U6 snRNA-specific terminal uridylyltransferase (usip-1) in Caenorhabditis elegans

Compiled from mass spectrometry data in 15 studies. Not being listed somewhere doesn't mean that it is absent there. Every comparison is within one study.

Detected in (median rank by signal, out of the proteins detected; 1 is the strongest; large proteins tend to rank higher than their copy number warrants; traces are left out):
embryo; rank 680 of 1900 (1 study)
whole organism; rank 2400 of 4500 (4 studies, 2300 to 3300)
whole body; rank 2700 of 5200 (3 studies, 900 to 2700)
whole animal; rank 2700 of 5000 (3 studies, 2400 to 3300)
young adult; rank 2900 of 5200 (2 studies, 2600 to 3100)

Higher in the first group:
insoluble fraction of lysate from non-synchronized hsp-17 deletion Caenorhabditis elegans heated at 37 °C; added Sip1 vs no added chaperone: 4.1-fold (n=4)
whole adult C. elegans worms; day 15 vs day 1 of adulthood, wild type: 2-fold (n=4)
1-day-old adult Caenorhabditis elegans wild-type worms; cisplatin (300 ug/ml, 6 h) vs untreated: 1.4-fold (n=4)
1-day-old adult Caenorhabditis elegans sek-1 mutant worms; cisplatin (300 ug/ml, 6 h) vs untreated, in sek-1 mutants: 1.6-fold (n=4)

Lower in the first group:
soluble fraction of lysate from non-synchronized hsp-17 deletion Caenorhabditis elegans heated at 37 °C; added Sip1 vs no added chaperone: 1.5-fold (n=4)